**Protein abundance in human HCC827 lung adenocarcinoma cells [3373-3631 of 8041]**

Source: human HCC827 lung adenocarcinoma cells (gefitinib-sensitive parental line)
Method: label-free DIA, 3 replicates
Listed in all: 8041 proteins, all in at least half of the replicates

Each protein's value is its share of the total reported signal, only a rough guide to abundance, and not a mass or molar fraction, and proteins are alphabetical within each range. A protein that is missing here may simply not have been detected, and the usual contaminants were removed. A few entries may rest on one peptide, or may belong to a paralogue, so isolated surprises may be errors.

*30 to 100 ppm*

| symbol | description |
| --- | --- |
| AARSD1 | Alanyl-tRNA editing protein Aarsd1 |
| ABTB3 | Ankyrin repeat- and BTB/POZ domain-containing protein 3 |
| ACSL5 | Long-chain-fatty-acid--CoA ligase 5 |
| ACYP1 | Acylphosphatase-1 |
| ADGRG2 | Adhesion G-protein coupled receptor G2 |
| AHCYL2 | Adenosylhomocysteinase 3 |
| AK3 | GTP:AMP phosphotransferase AK3, mitochondrial |
| ALDH5A1 | Succinate-semialdehyde dehydrogenase, mitochondrial |
| ALMS1 | Centrosome-associated protein ALMS1 |
| AMOT | Angiomotin |
| ANKFY1 | Rabankyrin-5 |
| ANKZF1 | tRNA endonuclease ANKZF1 |
| AP1S1 | AP-1 complex subunit sigma-1A |
| APAF1 | Apoptotic protease-activating factor 1 |
| APP | Amyloid-beta precursor protein |
| APPL1 | DCC-interacting protein 13-alpha |
| ARFGAP1 | ADP-ribosylation factor GTPase-activating protein 1 |
| ARFGAP3 | ADP-ribosylation factor GTPase-activating protein 3 |
| ARHGAP29 | Rho GTPase-activating protein 29 |
| ARIH1 | E3 ubiquitin-protein ligase ARIH1 |
| ARMC6 | Armadillo repeat-containing protein 6 |
| ASB9 | Ankyrin repeat and SOCS box protein 9 |
| ASF1B | Histone chaperone ASF1B |
| ATAD1 | Outer mitochondrial transmembrane helix translocase |
| ATG4B | Cysteine protease ATG4B |
| ATP5IF1 | ATPase inhibitor, mitochondrial |
| ATP5MK | ATP synthase F(0) complex subunit k, mitochondrial |
| ATP6AP1 | V-type proton ATPase subunit S1 |
| BAX | Apoptosis regulator BAX |
| BCKDHA | 2-oxoisovalerate dehydrogenase subunit alpha, mitochondrial |
| BCL2L13 | Bcl-2-like protein 13 |
| BIN1 | Myc box-dependent-interacting protein 1 |
| BPNT1 | 3'(2'),5'-bisphosphate nucleotidase 1 |
| C15orf40 | UPF0235 protein C15orf40 |
| CAPZA2 | F-actin-capping protein subunit alpha-2 |
| CAT | Catalase |
| CCDC86 | Coiled-coil domain-containing protein 86 |
| CEPT1 | Choline/ethanolaminephosphotransferase 1 |
| CERT1 | Ceramide transfer protein |
| CES1 | Liver carboxylesterase 1 |
| CHCHD1 | Small ribosomal subunit protein mS37 |
| CHD3 | Chromodomain-helicase-DNA-binding protein 3 |
| CIP2A | Protein CIP2A |
| CLDN7 | Claudin-7 |
| COX17 | Cytochrome c oxidase copper chaperone |
| COX7C | Cytochrome c oxidase subunit 7C, mitochondrial |
| CPSF2 | Cleavage and polyadenylation specificity factor subunit 2 |
| CRNKL1 | Crooked neck-like protein 1 |
| CUL4A | Cullin-4A |
| DCAF7 | DDB1- and CUL4-associated factor 7 |
| DCTN4 | Dynactin subunit 4 |
| DCUN1D5 | DCN1-like protein 5 |
| DDR1 | Epithelial discoidin domain-containing receptor 1 |
| DDX47 | Probable ATP-dependent RNA helicase DDX47 |
| DECR2 | Peroxisomal 2,4-dienoyl-CoA reductase [(3E)-enoyl-CoA-producing] |
| DHX29 | ATP-dependent RNA helicase DHX29 |
| DHX8 | ATP-dependent RNA helicase DHX8 |
| DNAJA3 | DnaJ homolog subfamily A member 3, mitochondrial |
| DNAJC1 | DnaJ homolog subfamily C member 1 |
| DNAJC5 | DnaJ homolog subfamily C member 5 |
| DNAL1 | Dynein axonemal light chain 1 |
| DNTTIP1 | Deoxynucleotidyltransferase terminal-interacting protein 1 |
| DPP9 | Dipeptidyl peptidase 9 |
| DTWD2 | tRNA-uridine aminocarboxypropyltransferase 2 |
| DUS3L | tRNA-dihydrouridine(47) synthase [NAD(P)(+)]-like |
| DUSP3 | Dual specificity protein phosphatase 3 |
| DYNLT1 | Dynein light chain Tctex-type 1 |
| E2F8 | Transcription factor E2F8 |
| EI24 | Etoposide-induced protein 2.4 homolog |
| ELP2 | Elongator complex protein 2 |
| ENSA | Alpha-endosulfine |
| EPPK1 | Epiplakin |
| ETFDH | Electron transfer flavoprotein-ubiquinone oxidoreductase, mitochondrial |
| EZH2 | Histone-lysine N-methyltransferase EZH2 |
| FAF1 | FAS-associated factor 1 |
| FAHD1 | Oxaloacetate tautomerase FAHD1, mitochondrial |
| FBXO28 | F-box only protein 28 |
| FXR1 | RNA-binding protein FXR1 |
| FYCO1 | FYVE and coiled-coil domain-containing protein 1 |
| GAMT | Guanidinoacetate N-methyltransferase |
| GMPPA | Mannose-1-phosphate guanylyltransferase regulatory subunit alpha |
| GORASP2 | Golgi reassembly-stacking protein 2 |
| GOSR2 | Golgi SNAP receptor complex member 2 |
| GPAT3 | Glycerol-3-phosphate acyltransferase 3 |
| GSTM3 | Glutathione S-transferase Mu 3 |
| HAX1 | HCLS1-associated protein X-1 |
| HELB | DNA helicase B |
| HEXIM1 | Protein HEXIM1 |
| HGH1 | Protein HGH1 homolog |
| HSPBP1 | Hsp70-binding protein 1 |
| HTT | Huntingtin |
| IFI44L | Interferon-induced protein 44-like |
| IFIH1 | Interferon-induced helicase C domain-containing protein 1 |
| IFT25 | Intraflagellar transport protein 25 homolog |
| INTS6 | Integrator complex subunit 6 |
| IPO13 | Importin-13 |
| ISCA2 | Iron-sulfur cluster assembly 2 homolog, mitochondrial |
| ITPRID2 | Protein ITPRID2 |
| KATNB1 | Katanin p80 WD40 repeat-containing subunit B1 |
| KGD4 | Alpha-ketoglutarate dehydrogenase component 4 |
| KIF1B | Kinesin-like protein KIF1B |
| KIFBP | KIF-binding protein |
| KRAS | GTPase KRas |
| KSR1 | Kinase suppressor of Ras 1 |
| L1RE1 | LINE-1 retrotransposable element ORF1 protein |
| LARP7 | La-related protein 7 |
| LRRC8D | Volume-regulated anion channel subunit LRRC8D |
| MAD2L1 | Mitotic spindle assembly checkpoint protein MAD2A |
| MAL2 | Protein MAL2 |
| MAN1B1 | Endoplasmic reticulum mannosyl-oligosaccharide 1,2-alpha-mannosidase |
| MAP1B | Microtubule-associated protein 1B |
| MAP7D3 | MAP7 domain-containing protein 3 |
| MARCHF5 | E3 ubiquitin-protein ligase MARCHF5 |
| MCRIP1 | Mapk-regulated corepressor-interacting protein 1 |
| MCUR1 | Mitochondrial calcium uniporter regulator 1 |
| MED16 | Mediator of RNA polymerase II transcription subunit 16 |
| MED20 | Mediator of RNA polymerase II transcription subunit 20 |
| MELTF | Melanotransferrin |
| METTL14 | N(6)-adenosine-methyltransferase non-catalytic subunit METTL14 |
| MLYCD | Malonyl-CoA decarboxylase, mitochondrial |
| MOB1B/MOB1A | MOB kinase activator 1B |
| MOV10 | Helicase MOV-10 |
| MPG | DNA-3-methyladenine glycosylase |
| MPI | Mannose-6-phosphate isomerase |
| MRPL10 | Large ribosomal subunit protein uL10m |
| MRPL13 | Large ribosomal subunit protein uL13m |
| MRPL32 | Large ribosomal subunit protein bL32m |
| MRPL45 | Large ribosomal subunit protein mL45 |
| MRPL49 | Large ribosomal subunit protein mL49 |
| MRPL50 | Large ribosomal subunit protein mL50 |
| MTG1 | Mitochondrial ribosome-associated GTPase 1 |
| MTMR1 | Phosphatidylinositol-3-phosphate phosphatase MTMR1 |
| MTMR6 | Phosphatidylinositol-3,5-bisphosphate 3-phosphatase MTMR6 |
| MYADM | Myeloid-associated differentiation marker |
| MYCBP2 | E3 ubiquitin-protein ligase MYCBP2 |
| NAA20 | N-alpha-acetyltransferase 20 |
| NADSYN1 | Glutamine-dependent NAD(+) synthetase |
| NCBP3 | Nuclear cap-binding protein subunit 3 |
| NCOR2 | Nuclear receptor corepressor 2 |
| NDUFA11 | NADH dehydrogenase [ubiquinone] 1 alpha subcomplex subunit 11 |
| NDUFA5 | NADH dehydrogenase [ubiquinone] 1 alpha subcomplex subunit 5 |
| NDUFA9 | NADH dehydrogenase [ubiquinone] 1 alpha subcomplex subunit 9, mitochondrial |
| NDUFB4 | NADH dehydrogenase [ubiquinone] 1 beta subcomplex subunit 4 |
| NDUFC2 | NADH dehydrogenase [ubiquinone] 1 subunit C2 |
| NDUFS7 | NADH dehydrogenase [ubiquinone] iron-sulfur protein 7, mitochondrial |
| NFKBIE | NF-kappa-B inhibitor epsilon |
| NOP9 | Nucleolar protein 9 |
| NPTN | Neuroplastin |
| NR3C1 | Glucocorticoid receptor |
| NSMCE1 | Non-structural maintenance of chromosomes element 1 homolog |
| NUDT1 | Oxidized purine nucleoside triphosphate hydrolase |
| NUDT9 | ADP-ribose pyrophosphatase, mitochondrial |
| OAS3 | 2'-5'-oligoadenylate synthase 3 |
| OPLAH | 5-oxoprolinase |
| OSBPL11 | Oxysterol-binding protein-related protein 11 |
| OSBPL8 | Oxysterol-binding protein-related protein 8 |
| OSTC | Oligosaccharyltransferase complex subunit OSTC |
| OSTF1 | Osteoclast-stimulating factor 1 |
| OXR1 | Oxidation resistance protein 1 |
| PAAT | ATPase PAAT |
| PACSIN3 | Protein kinase C and casein kinase substrate in neurons protein 3 |
| PAFAH1B3 | Platelet-activating factor acetylhydrolase IB subunit alpha1 |
| PAPOLA | Poly(A) polymerase alpha |
| PARP9 | Protein mono-ADP-ribosyltransferase PARP9 |
| PDCD10 | Programmed cell death protein 10 |
| PEG10 | Retrotransposon-derived protein PEG10 |
| PHF3 | PHD finger protein 3 |
| PHF5A | PHD finger-like domain-containing protein 5A |
| PIEZO1 | Piezo-type mechanosensitive ion channel component 1 |
| PIK3C3 | Phosphatidylinositol 3-kinase catalytic subunit type 3 |
| PLCG1 | 1-phosphatidylinositol 4,5-bisphosphate phosphodiesterase gamma-1 |
| PLEKHA3 | Pleckstrin homology domain-containing family A member 3 |
| PLOD1 | Procollagen-lysine,2-oxoglutarate 5-dioxygenase 1 |
| PMVK | Phosphomevalonate kinase |
| POLR3B | DNA-directed RNA polymerase III subunit RPC2 |
| POLR3F | DNA-directed RNA polymerase III subunit RPC6 |
| PPP1R21 | Protein phosphatase 1 regulatory subunit 21 |
| PRKCA | Protein kinase C alpha type |
| PRPF38B | Pre-mRNA-splicing factor 38B |
| PRPSAP1 | Phosphoribosyl pyrophosphate synthase-associated protein 1 |
| PRRC2C | Protein PRRC2C |
| PSMG1 | Proteasome assembly chaperone 1 |
| PSMG2 | Proteasome assembly chaperone 2 |
| PTBP3 | Polypyrimidine tract-binding protein 3 |
| PTEN | Phosphatidylinositol 3,4,5-trisphosphate 3-phosphatase and dual-specificity protein phosphatase PTEN |
| PTGR2 | Prostaglandin reductase 2 |
| PTPRE | Receptor-type tyrosine-protein phosphatase epsilon |
| PYURF | Protein preY, mitochondrial |
| RAB3B | Ras-related protein Rab-3B |
| RAB8A | Ras-related protein Rab-8A |
| RAC3 | Ras-related C3 botulinum toxin substrate 3 |
| RARS2 | Probable arginine--tRNA ligase, mitochondrial |
| RBM5 | RNA-binding protein 5 |
| RBPJ | Recombining binding protein suppressor of hairless |
| REXO2 | Oligoribonuclease, mitochondrial |
| RIF1 | Telomere-associated protein RIF1 |
| RIN1 | Ras and Rab interactor 1 |
| RIPK4 | Receptor-interacting serine/threonine-protein kinase 4 |
| RMC1 | Regulator of MON1-CCZ1 complex |
| RMND1 | Required for meiotic nuclear division protein 1 homolog |
| RNF114 | E3 ubiquitin-protein ligase RNF114 |
| RNF146 | E3 ubiquitin-protein ligase RNF146 |
| RNF20 | E3 ubiquitin-protein ligase BRE1A |
| ROMO1 | Reactive oxygen species modulator 1 |
| RPA2 | Replication protein A 32 kDa subunit |
| RPL22L1 | Ribosomal protein eL22-like |
| RPS6KB2 | Ribosomal protein S6 kinase beta-2 |
| RRAS2 | Ras-related protein R-Ras2 |
| RRP15 | RRP15-like protein |
| RUFY1 | RUN and FYVE domain-containing protein 1 |
| SARG | Specifically androgen-regulated gene protein |
| SCYL1 | N-terminal kinase-like protein |
| SEC14L2 | SEC14-like protein 2 |
| SEC24B | Protein transport protein Sec24B |
| SFSWAP | Splicing factor, suppressor of white-apricot homolog |
| SFXN5 | Sideroflexin-5 |
| SHARPIN | Sharpin |
| SHFL | Shiftless antiviral inhibitor of ribosomal frameshifting protein |
| SLC12A4 | Solute carrier family 12 member 4 |
| SLC25A22 | Mitochondrial glutamate carrier 1 |
| SLC25A46 | Mitochondrial outer membrane protein SLC25A46 |
| SLC33A1 | Acetyl-coenzyme A transporter 1 |
| SLC35A1 | CMP-sialic acid transporter |
| SMAP | Small acidic protein |
| SNRPB2 | U2 small nuclear ribonucleoprotein B'' |
| SNW1 | SNW domain-containing protein 1 |
| SPAG5 | Sperm-associated antigen 5 |
| SPINT1 | Kunitz-type protease inhibitor 1 |
| SUMO1 | Small ubiquitin-related modifier 1 |
| SYT7 | Synaptotagmin-7 |
| TARS2 | Threonine--tRNA ligase, mitochondrial |
| TATDN1 | Deoxyribonuclease TATDN1 |
| TBC1D10A | TBC1 domain family member 10A |
| TFB1M | Dimethyladenosine transferase 1, mitochondrial |
| THOC7 | THO complex subunit 7 |
| TIAL1 | Nucleolysin TIAR |
| TK1 | Thymidine kinase, cytosolic |
| TMEM256 | Transmembrane protein 256 |
| TOX4 | TOX high mobility group box family member 4 |
| TPRG1L | Tumor protein p63-regulated gene 1-like protein |
| TRAPPC6A | Trafficking protein particle complex subunit 6A |
| TRAPPC6B | Trafficking protein particle complex subunit 6B |
| TRIM21 | E3 ubiquitin-protein ligase TRIM21 |
| TRIM4 | E3 ubiquitin-protein ligase TRIM4 |
| TRIP12 | E3 ubiquitin-protein ligase TRIP12 |
| TSPAN1 | Tetraspanin-1 |
| TTC13 | Tetratricopeptide repeat protein 13 |
| TTI2 | TELO2-interacting protein 2 |
| USP28 | Ubiquitin carboxyl-terminal hydrolase 28 |
| UTRN | Utrophin |
| VPS11 | Vacuolar protein sorting-associated protein 11 homolog |
| VPS45 | Vacuolar protein sorting-associated protein 45 |
| WDR54 | WD repeat-containing protein 54 |
| WDR76 | WD repeat-containing protein 76 |
| XPO4 | Exportin-4 |
| ZFAND6 | AN1-type zinc finger protein 6 |
| ZKSCAN1 | Zinc finger protein with KRAB and SCAN domains 1 |
| ZNF462 | Zinc finger protein 462 |
| ZNRD2 | Protein ZNRD2 |